# Homo sapiens PTK6 (Protein-tyrosine kinase 6)

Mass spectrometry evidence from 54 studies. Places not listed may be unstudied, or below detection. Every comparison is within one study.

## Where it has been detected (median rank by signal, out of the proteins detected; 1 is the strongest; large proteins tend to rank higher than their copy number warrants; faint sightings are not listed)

skin organoid epidermis [no. 1200 of 7100 (1 study)]
organotypic epidermis [no. 1500 of 6700 (1 study)]
esophagus [no. 1700 of 5800 (3 studies, 1400 to 3800)]
stratum corneum [no. 1400 of 3500 (1 study)]
sputum [no. 1000 of 1800 (1 study)]
epidermis of skin equivalent [no. 1700 of 3700 (1 study)]
epidermis [no. 1400 of 2400 (2 studies, 1200 to 1600)]
MAST109 cells [no. 2800 of 8700 (1 study)]
Mast97 cells [no. 2900 of 8700 (1 study)]
skin [no. 2200 of 5200 (3 studies, 1500 to 2800)]
urothelial cells [no. 2700 of 7500 (1 study)]
urothelial cells (Homo sapiens with BK polyomavirus) [no. 2700 of 7500 (1 study)]
patient-derived tumoroids [no. 2700 of 6600 (1 study)]
KCNR cells [no. 3100 of 8700 (1 study)]
tear fluid [no. 1900 of 3200 (2 studies, 1900 to 2000)]
SCaBER cells [no. 2600 of 5400 (1 study)]
hCMEC/D3 cells [no. 2300 of 3200 (1 study)]
SNU-C5 cells (Homo sapiens with Escherichia coli) [no. 3800 of 9100 (1 study)]
SNU-C5 cells [no. 3800 of 8000 (1 study)]
colon goblet cells [no. 3500 of 6800 (1 study)]
MDA-MB-231 cells [no. 4200 of 9300 (2 studies, 2400 to 6000)]
jejunal enterocytes [no. 3500 of 6200 (1 study)]
DLD-1 cells [no. 4500 of 8900 (3 studies, 2400 to 6700)]
head and neck squamous cell carcinoma tumor [no. 4500 of 9200 (1 study)]
colon organoids [no. 4200 of 7400 (1 study)]
LS1034 cells [no. 4300 of 7900 (1 study)]
colorectal tumor [no. 4500 of 8000 (2 studies, 2900 to 6100)]
T47D cells [no. 3800 of 5600 (1 study)]
transplanted colon organoids [no. 4200 of 6700 (1 study)]
BT-474 cells [no. 4100 of 6100 (3 studies, 3000 to 6100)]
MCF7 and T47D cells [no. 4600 of 7400 (1 study)]
colorectal cancer organoids [no. 4400 of 6400 (1 study)]
BT-20 cells [no. 5200 of 8100 (1 study)]
HEK293 cells [no. 4900 of 7200 (2 studies, 2400 to 7400)]
SW480 cells [no. 5500 of 8500 (1 study)]
HaCaT cells [no. 5800 of 9000 (2 studies, 5300 to 6300)]
LS180 cells [no. 7300 of 11000 (1 study)]

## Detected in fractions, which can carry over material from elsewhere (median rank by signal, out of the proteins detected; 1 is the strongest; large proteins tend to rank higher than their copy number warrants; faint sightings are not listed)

amniotic fluid, extracellular vesicles [no. 810 of 3400 (1 study)]

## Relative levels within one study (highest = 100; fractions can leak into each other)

SK-BR-3 cells 100, HCC1937 cells 90, HCC70 cells 88, MCF7 cells 51, down to BT-549 cells 34
HCC1419 cells 100, T47D cells 85, BT-20 cells 78, SUM149PT cells 56, down to CAL-51 cells 26
HCC2157 cells 100, HCC1937 cells 92, SUM185PE cells 59, MDA-MB-453 cells 53, down to BT-549 cells 21

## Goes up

SARS-CoV-2 infection (24 h) vs mock, in human Calu-3 cells: 1.6× (n=3)
differentiated cells vs stem cells, in differentiated epithelial cells of human colon organoids grown in vitro vs stem cells of human colon organoids grown in vitro: 2.1× (n=3)
neoplastic parenchyma vs histologically healthy acinar parenchyma, in microdissected parenchymal regions of pancreas from pancreatic ductal adenocarcinoma patients: 5.1× (n=9)
TGF-β1 (10 days) vs untreated, in human MCF10A cells: 1.3× (n=2)
long-term estrogen-deprived (LTED) cells in their own estrogen-free medium vs parental cells in normal medium, in human MCF7 breast cancer cells: 1.9× (n=3)
palbociclib (7 days) vs DMSO, in serum-containing medium, in human MDA-MB-231 breast cancer cells: 1.6× (n=2)
palbociclib (7 days) vs DMSO, serum-free medium for the last 24 h, in human MDA-MB-231 breast cancer cells: 1.5× (n=3)
2 days after wounding vs 1 day after wounding, in full-thickness skin biopsies from leg wounds of healthy older adults: 1.5× (n=14)

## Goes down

FBL knockdown vs scrambled control, 48 h, in cultured human cells: 1.4× (n=3)
FBL knockdown vs scrambled control, 96 h, in cultured human cells: 1.4× (n=3)
Barrett's esophagus vs normal esophagus, in esophageal biopsies from humans: 1.6× (n=5)
large cell neuroendocrine carcinoma vs adenocarcinoma, in early-stage non-small cell lung cancer tumours: 1.7× (n=10)
SW620 vs SW480 cells, in human SW620 colorectal adenocarcinoma cells vs human SW480 colorectal adenocarcinoma cells: 1.4× (n=3)

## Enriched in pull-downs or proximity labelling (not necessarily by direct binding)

1 µM XO44 probe vs no probe (DMSO only), in XO44 probe pull-downs from human MV4-11 cells: quantified only in Probe only (n=2)

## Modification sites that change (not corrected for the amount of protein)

Y114 phosphorylation (Q13882): regorafenib, selumetinib, vemurafenib and GDC-0994 combination vs vehicle, in human SW620 colorectal carcinoma cells: 1.8× lower (n=2)
Y342 phosphorylation (Q13882): 10% serum (10 min) vs untreated, in human HaCaT cells: 5.2× higher (n=4)
Y342 phosphorylation (Q13882): regorafenib, selumetinib, vemurafenib and GDC-0994 combination vs vehicle, in human SW620 colorectal carcinoma cells: 2.2× lower (n=2)
Y447 phosphorylation (Q13882): MRTX1257 (72 h) vs DMSO, in human NCI-H358 lung cancer cells: 1.8× higher (n=4)
Y447 phosphorylation (Q13882): 10% serum (10 min) vs untreated, in human HaCaT cells: 3.8× higher (n=4)
Y447 phosphotyrosine (Q13882): ETC-159 (56 h) vs vehicle, in orthotopic xenograft tumours of human HPAF-II pancreatic cancer cells in NSG mice: 2.8× higher (n=5)